Neurospora crassa syn-2 (Syntaxin 2)

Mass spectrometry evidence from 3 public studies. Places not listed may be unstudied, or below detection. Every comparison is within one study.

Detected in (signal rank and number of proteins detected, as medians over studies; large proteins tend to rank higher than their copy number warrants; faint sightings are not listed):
conidia [rank 940 of 3600 (1 study)]
cultured cells [rank 1200 of 3200 (2 studies, 900 to 1500)]
mycelium [rank 1300 of 3600 (1 study)]